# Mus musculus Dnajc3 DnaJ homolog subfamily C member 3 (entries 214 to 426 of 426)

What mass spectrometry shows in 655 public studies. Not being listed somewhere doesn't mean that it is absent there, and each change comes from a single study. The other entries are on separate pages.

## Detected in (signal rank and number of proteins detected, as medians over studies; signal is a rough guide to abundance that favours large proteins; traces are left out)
• naive CD8+ T cells [#1800 of 4700 (2 studies, 1400 to 2300)]
• gastrocnemius muscle [#1600 of 3800 (4 studies, 910 to 2000)]
• neural stem cells [#1700 of 4000 (3 studies, 1100 to 4600)]
• retina [#2200 of 6700 (4 studies, 2000 to 3400)]
• quadriceps muscle [#1500 of 3100 (3 studies, 1400 to 1900)]
• hippocampal neurons [#2300 of 7300 (2 studies, 1100 to 3500)]
• C2C12 myotubes [#1600 of 3700 (4 studies, 1300 to 1800)]
• forearm bone [#2200 of 6400 (1 study)]
• skeletal muscle fibers [#1200 of 1800 (1 study)]
• colon absorptive progenitor cells [#1100 of 1600 (1 study)]
• skeletal muscle [#1700 of 3600 (11 studies, middle half 1500 to 2300)]
• inhibitory forebrain neurons [#1700 of 3800 (1 study)]
• left atrium [#2000 of 5300 (2 studies, 1700 to 2400)]
• aortic root [#1400 of 2400 (1 study)]
• prefrontal cortex [#2200 of 5600 (4 studies, 1900 to 3000)]
• spleen B cells [#2200 of 5900 (2 studies, 2200 to 2300)]
• alveolar macrophages [#1900 of 4000 (1 study)]
• pelvis [#2300 of 6100 (1 study)]
• spermatogonia [#2300 of 5900 (2 studies, 2200 to 2500)]
• TtT/GF cells [#1300 of 2000 (1 study)]
• muscle stem cells [#2300 of 5900 (2 studies, 1100 to 3500)]
• cortical GFP-negative cells [#1900 of 3900 (2 studies, 1800 to 2000)]
• full-grown oocytes [#1900 of 3800 (2 studies, 1200 to 2600)]
• blastocyst [#2000 of 4400 (3 studies, 2000 to 2800)]
• lung neutrophils [#1900 of 3800 (1 study)]
• brain [#2400 of 5900 (28 studies, middle half 2000 to 3100)]
• brown adipose tissue [#2400 of 6000 (5 studies, 1700 to 3500)]
• cortico-hippocampal neurons [#2000 of 4000 (1 study)]
• head [#2500 of 5800 (1 study)]
• spinal cord [#2400 of 5400 (2 studies, 1700 to 3100)]
• nucleus pulposus [#2100 of 4300 (1 study)]
• BV-2 cells [#2700 of 7100 (2 studies, 1500 to 3900)]
• cortical neurons [#2500 of 5800 (6 studies, 1600 to 3400)]
• hypothalamus [#2700 of 6700 (4 studies, 2200 to 3700)]
• Hepa 1-6 cells [#2600 of 6100 (2 studies, 2500 to 2600)]
• heart [#2300 of 4700 (16 studies, middle half 1600 to 2700)]
• neural retina [#2600 of 6200 (2 studies, 2600 to 2700)]
• cerebellum [#2600 of 5700 (8 studies, middle half 2400 to 2800)]
• embryonic cerebral cortex [#2700 of 6200 (2 studies, 2300 to 3000)]
• CLU177 cells [#2200 of 4100 (1 study)]
• lineage-negative bone marrow cells [#2200 of 4000 (1 study)]
• retinal progenitor cells [#2400 of 4700 (1 study)]
• gastruloids [#2500 of 5000 (1 study)]
• small cell lung cancer cells [#2700 of 5700 (1 study)]
• preMegE bone marrow progenitors [#2300 of 4200 (1 study)]
• ventral tegmental area [#2000 of 3200 (1 study)]
• pre-B cells [#2000 of 3100 (1 study)]
• calvaria [#2400 of 4600 (1 study)]
• spleen T cells [#2100 of 3300 (1 study)]
• hippocampus [#2700 of 5500 (19 studies, middle half 2000 to 3100)]
• soleus muscle [#2500 of 4900 (4 studies, 1700 to 3100)]
• neocortex [#2600 of 5100 (1 study)]
• right ventricle [#2600 of 4900 (3 studies, 1800 to 3100)]
• preCFU-E bone marrow progenitors [#2500 of 4400 (1 study)]
• primary neurons [#3600 of 9200 (1 study)]
• left ventricle [#2700 of 4900 (3 studies, 1700 to 2700)]
• marginal zone B cells [#2700 of 4900 (1 study)]
• splenic marginal zone B cells [#2700 of 4900 (1 study)]
• embryonic stem cells [#2900 of 5500 (18 studies, middle half 2400 to 3100)]
• NCU10K cells [#2300 of 3600 (1 study)]
• hippocampal CA pyramidal cell layer [#2400 of 3800 (1 study)]
• mixed forebrain culture [#2300 of 3300 (1 study)]
• bone marrow pro/pre-B cells [#2600 of 4200 (1 study)]
• astrocytes [#3300 of 6800 (2 studies, 1600 to 5000)]
• Pfa1 cells [#2600 of 4100 (1 study)]
• dentate gyrus granule cell layer [#2500 of 3700 (1 study)]
• pluripotent stem cells [#3400 of 7000 (1 study)]
• frontal cortex [#3000 of 5400 (2 studies, 2700 to 3400)]
• fetal liver HSPCs [#2600 of 3800 (1 study)]
• cerebral cortex [#3400 of 6800 (7 studies, 1900 to 3800)]
• brainstem [#3000 of 5000 (2 studies, 2200 to 3700)]
• LM3 cells [#3400 of 5800 (1 study)]
• pancreatic cancer cells [#3800 of 7100 (1 study)]
• dentate gyrus [#3200 of 4700 (1 study)]
• hepatoma cells [#4400 of 8600 (1 study)]
• nucleus accumbens [#3500 of 5400 (1 study)]
• CGR8 cells [#3800 of 6000 (1 study)]
• mini-oocytes [#4100 of 6000 (1 study)]

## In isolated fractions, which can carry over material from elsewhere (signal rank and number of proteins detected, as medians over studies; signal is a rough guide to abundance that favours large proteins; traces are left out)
• B16-F10 cells, protein aggregates [#120 of 1400 (1 study)]
• placenta, extracellular vesicles [#130 of 1200 (1 study)]
• pancreas, peptide fraction (molecular weight cut-off filtrate) [#85 of 510 (1 study)]
• bone marrow, membranes [#470 of 8500 (1 study)]
• primary hepatocytes, insoluble fraction [#260 of 2200 (1 study)]
• lung, extracellular vesicles [#290 of 2600 (1 study)]
• striatum, synaptosomes [#510 of 7800 (1 study)]
• 8661 pancreatic cancer cells, culture medium [#320 of 2600 (1 study)]
• embryonic fibroblasts, membranes [#390 of 3700 (1 study)]
• liver, post-nuclear supernatant [#420 of 3800 (1 study)]
• pancreas, soluble fraction [#530 of 4000 (1 study)]
• liver, mitochondria [#400 of 2200 (3 studies, 390 to 400)]
• RAW264.7 cells, phagosomes [#480 of 2800 (1 study)]
• testis, 80S ribosomes [#340 of 1300 (1 study)]
• hepatic stellate cells, membranes [#630 of 3900 (1 study)]
• liver, cytoplasm [#840 of 6600 (1 study)]
• heart left ventricle, soluble fraction [#780 of 5500 (1 study)]
• bone marrow-derived macrophages, phagosomes [#490 of 2100 (1 study)]
• brain microvessels, microvascular fragments [#1100 of 9100 (1 study)]
• small intestinal epithelial cells, membranes [#890 of 6400 (1 study)]
• primary hepatocytes, culture medium [#640 of 2900 (1 study)]
• adipocytes, extracellular vesicles [#520 of 1800 (1 study)]
• primary myoblasts, cytoplasm [#770 of 3800 (1 study)]
• mesothelial cells, membranes [#1100 of 6000 (1 study)]
• liver, nuclear extract [#1200 of 6500 (1 study)]
• brown adipose tissue, mitochondria [#1000 of 4300 (1 study)]
• pancreatic cancer cells, culture medium [#810 of 2800 (1 study)]
• brain, membranes [#1000 of 4300 (2 studies, 890 to 1100)]
• 9091 pancreatic cancer cells, culture medium [#810 of 2700 (1 study)]
• liver, membranes [#950 of 3500 (1 study)]
• J774 macrophages, light membranes [#920 of 3100 (1 study)]
• GT1-7 cells, mitochondria [#980 of 3400 (1 study)]
• astrocytes, culture medium [#990 of 3400 (1 study)]
• GT1-7 cells, light organelle pellet [#1000 of 3500 (1 study)]
• C2C12 cells, cytoplasm [#1500 of 6900 (1 study)]
• heart, membranes [#1200 of 4900 (1 study)]
• lung, nuclear extract [#1800 of 7400 (1 study)]
• kidney, nuclear extract [#1800 of 7200 (1 study)]
• gonadal white adipocytes, culture medium [#1900 of 6900 (1 study)]
• cerebral cortex, synaptoneurosomes [#2400 of 8600 (1 study)]

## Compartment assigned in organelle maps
• endoplasmic reticulum and golgi apparatus [E14TG2a cells]
• endoplasmic reticulum [cortical neurons]

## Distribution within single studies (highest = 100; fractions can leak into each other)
• liver 100, kidney 38, brain 28
• kidney 100, lung 79, thymus 29, spleen 21
• late 2-cell embryo 100, MII oocytes 99, late 1-cell embryo 98, 4-cell embryo 92, down to blastocyst 32
• tendon 100, muscle-tendon junction 58, skeletal muscle 43
• liver 100, kidney 57, brain 31
• liver 100, stomach 58, large intestine 51, kidney 49, down to brain 23
• dorsal root ganglion 100, sciatic nerve 90, paw skin 61, dorsal spinal cord 47
• fractions of 4T1 cells: motile vesicles 100, blebbisomes 23, 2800 g pellet 14, large extracellular vesicles 10, down to small extracellular vesicles 3

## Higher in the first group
• LmnaG609G/G609G progeria (Mmp13+/+) vs wild type — aortic arch of 10-week-old mice (formalin-fixed, paraffin-embedded) — 1.9x (n=5)
• LPS + IL-4 stimulation vs naive — primary B cells from mouse lymph nodes, activated in culture — 3.6x (n=3)
• activated vs naive — primary B cells from mouse lymph nodes — 2.2x (n=3)
• LPS and IL-4 (24 h) vs naive — CD19+ B cells sorted from lymph nodes of adult C57BL/6 mice — 2.7x (n=3)
• anti-CD40 + IL-4 (40 h) vs naive — B cells purified from lymph nodes of adult C57BL/6 mice — 2.9x (n=3)
• anti-IgM (40 h) vs naive — B cells purified from lymph nodes of adult C57BL/6 mice — 1.9x (n=3)
• anti-IgM + anti-CD40 (40 h) vs naive — B cells purified from lymph nodes of adult C57BL/6 mice — 1.8x (n=3)
• anti-IgM + anti-CD40 + IL-4 (40 h) vs naive — B cells purified from lymph nodes of adult C57BL/6 mice — 2.5x (n=3)
• anti-IgM + IL-4 (40 h) vs naive — B cells purified from lymph nodes of adult C57BL/6 mice — 2.6x (n=3)
• Candida albicans infection (5 days) vs PBS injection — flow-sorted bone marrow neutrophils of adult mice — 1.8x (n=3)
• CD3/CD28 activation for 48 h vs non-stimulated, empty vector — primary CD4+ T cells from mice transduced with an empty vector — 1.6x (n=4)
• wild-type C. rodentium-attached cells (6 dpi) vs uninfected — EpCAM+ colonic epithelial cells sorted from distal colon of C57BL/6 mice — 1.6x (n=3)
• CRM12 C. rodentium-attached cells (6 dpi) vs uninfected — EpCAM+ colonic epithelial cells sorted from distal colon of C57BL/6 mice — 1.7x (n=3)
• CYLD-deficient vs wild-type, day 3 of reprogramming — mouse embryonic fibroblasts and early iPSC colonies during reprogramming with Yamanaka factors — 1.9x (n=3)
• 8 weeks high-fat diet vs 8 weeks regular chow — epididymal visceral white adipose tissue of mice — 1.8x (n=5)
• 4 weeks high-fat diet then 4 weeks chow vs 8 weeks regular chow — epididymal visceral white adipose tissue of mice — 2x (n=5)
• microgravity vs artificial 1 g, both during spaceflight — femoral diaphysis of C57BL/6J mice flown on the International Space Station — 5x (n=5)
• 96 h vs 0 h — mouse embryonic stem cell-derived gastruloids — 1.6x (n=3)
• heterozygous Chchd10 mutant knock-in vs wild type — heart tissue of mice — 1.3x (n=4)
• AAV wild-type Rbm20 vs PBS, in wild-type mice — hearts of mice — 1.4x (n=4)
• Rbm20-R636Q homozygous (DCM) vs wild type, both given PBS — hearts of mice — 1.3x (n=4)
• CCDC134 knockout vs control sgRen — Hoxb8-immortalized myeloid progenitors from C57BL/6 mice differentiated into macrophages in culture — 1.7x (n=4)
• DEN-induced tumor vs saline-treated liver — mitochondria isolated from liver of adult C3H/HeJ mice — 2.9x (n=8)
• DEN-induced tumor vs nontumor tissue of DEN-treated mice — mitochondria isolated from liver of adult C3H/HeJ mice — 2.9x (n=9)
• SEKI melanoma xenograft cachexia vs tumour-free controls, females — liver of BALB/c nude mice — 1.4x (n=2)
• SEKI melanoma xenograft cachexia vs tumour-free controls, males — liver of BALB/c nude mice — 1.3x (n=2)
• IL-4 and IL-33 vs untreated — cultured primary mouse mast cells — 1.6x (n=4)
• IgE, IL-4 and IL-33 vs untreated — cultured primary mouse mast cells — 1.9x (n=4)
• valinomycin vs vehicle — mouse NIH-3T3 fibroblasts — 1.8x (n=3)
• cycloheximide vs control — mouse NIH/3T3 fibroblasts — 1.6x (n=4)
• postnatal day 5 vs day 2 — oocytes isolated from mouse ovaries — 2.8x (n=6)
• beta-cell Atg7 knockout vs littermate control — islets of Langerhans from young adult mice — 1.9x (n=3)
• 24 h 2D culture of primary hepatocytes vs whole liver — primary hepatocytes isolated from liver of adult male C57BL/6NTac mice and 2D-cultured vs liver of adult male C57BL/6NTac mice — 4x (n=8)
• ERK inhibitor (24 h) vs DMSO — primary myoblasts isolated from mouse gastrocnemius muscle and expanded in culture — 1.6x (n=3)
• Maea conditional knockout (Vav1-Cre) vs wild type — sorted blood reticulocytes of mice — 1.7x (n=2)
• Pkp2 conditional knockout vs control — right ventricle of mice — 1.5x (n=5)
• zygotene vs leptotene spermatocytes — sorted male germ cells from mouse testis — 2x (n=3)
• smooth muscle-specific LRP1 knockout vs wild type — superior mesenteric artery of 14-week-old mice — 1.6x (n=4)

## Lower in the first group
• 8-cell embryo vs 4-cell embryo — mouse oocytes and preimplantation embryos — 1.7x (n=3)
• trametinib plus nintedanib (3 days) vs untreated — secreted proteins in concentrated culture supernatant of mouse 9091 pancreatic cancer cells — 3.5x (n=3)
• trametinib plus nintedanib (7 days) vs untreated — secreted proteins in concentrated culture supernatant of mouse 9091 pancreatic cancer cells — 2.4x (n=3)
• blastocyst vs full-grown oocyte — blastocysts from C57BL/6J female x PWK/PhJ male mice, cultured in vitro from 8-cell embryos vs full-grown oocytes of C57BL/6J female mice — 2.6x (n=2)
• Wnt5a/Wnt5b double knockout vs wild type, both given DSS — blood neutrophils from adult mice with DSS-induced colitis — 1.5x (n=3)
• Compound 27 Elovl1 inhibitor (7 days) vs vehicle — membrane fraction of bone marrow cells from INR leukemic mice co-cultured with bone marrow endothelial cells — 1.7x (n=3)
• day 3 vs day 0 of reprogramming, wild-type — mouse embryonic fibroblasts and early iPSC colonies during reprogramming with Yamanaka factors — 1.9x (n=3)
• day 3 vs day 0 of reprogramming, CYLD-deficient — mouse embryonic fibroblasts and early iPSC colonies during reprogramming with Yamanaka factors — 1.9x (n=3)
• Lonp1 siRNA knockdown vs non-targeting siRNA, both in Clpp knockout cells — immortalized mouse embryonic fibroblasts — 1.6x (n=3)
• COX10 knockout vs wild type — gastrocnemius muscle of adult male mice — 2x (n=3)
• LPS (24 h) vs untreated, in MARCKS knockout cells — immortalized mouse macrophages with CRISPR MARCKS knockout — 2.5x (n=3)
• postnatal day 1 vs embryonic day 15.5, wild type — whole lenses of postnatal day 1 C57BL/6J mice vs whole lenses of embryonic day 15.5 C57BL/6J mice — 1.3x (n=3)
• NPLC0393 vs no NPLC0393, both with CCl4 — liver of male C57BL/6 mice — 1.3x (n=3)
• 32 °C vs 37 °C, both in 350 mOsm/l medium — quiescent primary lung fibroblasts from mice, grown to confluence in culture — 1.6x (n=2)
• lean-mouse adipocyte EVs (SEC) vs vehicle — SILAC heavy-labelled mouse MIN6 insulinoma cells — 1.9x (n=4)
• lean-mouse adipocyte EVs (ultracentrifugation) vs vehicle — SILAC heavy-labelled mouse MIN6 insulinoma cells — 3.3x (n=4)
• obese-mouse adipocyte EVs (ultracentrifugation) vs vehicle — SILAC heavy-labelled mouse MIN6 insulinoma cells — 2.1x (n=4)
• 4F mini-oocytes (day 21) vs in vivo fully grown oocytes — oocyte-like cells (mini-oocytes) induced in culture from mouse embryonic stem cells vs fully grown oocytes collected from ovaries of mice — 2.7x (n=3)
• Mettl9 knockout vs wild type — neural stem cells differentiated in culture from mouse E14 embryonic stem cells — 1.7x (n=3)
• BB94 vs DMSO — conditioned medium of cultured pancreatic cancer cells derived from KPCP mouse tumors — 1.8x (n=3)
• Mycobacterium abscessus infection vs uninfected — microvesicles isolated from culture medium of mouse RAW 264.7 macrophages — 1.8x (n=3)
• female vs male, in young mice — tear fluid of C57BL/6 mice — 2.8x (n=9)

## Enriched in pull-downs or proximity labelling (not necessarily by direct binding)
• HDAC6 pull-down in wild-type vs HDAC6 knockout cells, both unstressed — anti-HDAC6 pull-downs from mouse fibroblast cells — 2.4x (n=3)

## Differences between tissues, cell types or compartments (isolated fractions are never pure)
• MoVes vs small EVs — extracellular vesicles from mouse 4T1 breast cancer cells — 42x higher (n=3)
• MoVes vs large EVs — extracellular vesicles from mouse 4T1 breast cancer cells — 8.3x higher (n=3)
• brain capillary fraction vs whole brain lysate — Mus musculus — 1.9x higher (n=4)
• isolated brain endothelial cells vs full brain tissue — Mus musculus — 4.8x higher (n=4)
• GFP-positive interneurons vs GFP-negative cells, both sham — Mus musculus — 2.1x lower (n=6)
• distal vs proximal colon epithelium — Mus musculus — 1.7x lower (n=4)
• dorsal spinal cord vs dorsal root ganglia — Mus musculus — 2.1x lower (n=6)
• kidney vs brain — Mus musculus — 1.8x higher (n=2)
• kidney vs liver, ZT4 — Mus musculus nuclear extract — 1.7x lower (n=3)
• kidney vs liver, ZT7 — Mus musculus nuclear extract — 2x lower (n=3)
• kidney vs liver, ZT10 — Mus musculus nuclear extract — 1.8x lower (n=3)
• Lgr5-high cells vs Lgr5-low cells — Mus musculus — 1.5x lower (n=12)
• liver vs brain — Mus musculus — 3.6x higher (n=2)
• pericentric heterochromatin vs whole nuclei, liver — Mus musculus liver — quantified only in liver nuclei (n=3)
• liver vs brain — Mus musculus — 3.2x higher (n=2)
• lung vs liver, ZT10 — Mus musculus nuclear extract — 2x lower (n=3)
• nucleus vs cytosol — mouse neural stem cells — 2.2x higher (n=4)
• sorted mast cells vs total peritoneal exudate cells — Mus musculus — 1.6x lower (n=6)
• pDC vs cDC2 — Mus musculus — 2.2x higher (n=4)
• TIS vs parental cell lysate — Mus musculus T-cell blasts — 110x lower (n=3)
• exosomes vs parental cell lysate — Mus musculus T-cell blasts — 2.4x higher (n=3)
• exosomes vs parental cell lysate — Mus musculus T-cell blasts — quantified only in CD8 T cells (n=3)
• tendon vs central muscle — soleus muscle of mice, dissected into parts — 2.2x higher (n=4)

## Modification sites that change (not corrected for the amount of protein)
• S274 phosphorylation (Q91YW3): human ULK1 re-expression vs vector control, both starved in HBSS — ULK1/ULK2 double knockout mouse embryonic fibroblasts — 9.8x higher (n=5)